**Gallus gallus EPS15L1, Epidermal growth factor receptor substrate 15-like 1**

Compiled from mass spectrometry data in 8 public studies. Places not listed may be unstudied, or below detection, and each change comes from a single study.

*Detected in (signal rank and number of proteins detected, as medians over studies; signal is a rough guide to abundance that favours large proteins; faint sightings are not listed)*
  bursa of Fabricius (Gallus gallus with Reticuloendotheliosis virus)  rank 1100 of 5600 (1 study)
  brain  rank 1300 of 6300 (1 study)
  embryonic fibroblasts  rank 1100 of 2300 (1 study)
  chondrogenic micromass culture  rank 2200 of 5900 (1 study)
  midbrain  rank 2500 of 5800 (1 study)
  liver  rank 3200 of 5300 (1 study)
  DT40 cells  rank 2800 of 4100 (1 study)

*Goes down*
  chondrogenic micromass cultures from chicken embryonic limb bud chondroprogenitor cells; day 15 vs day 1 of chondrogenic culture: 1.5× (n=3)
  chondrogenic micromass cultures from chicken embryonic limb bud chondroprogenitor cells; day 6 vs day 1 of chondrogenic culture: 1.8× (n=3)

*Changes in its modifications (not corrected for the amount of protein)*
  S229 phosphorylation (F1P2G2): chicken embryos (blastoderm); 4 h incubation at 37.8 °C vs diapause: 1.4× lower (n=3)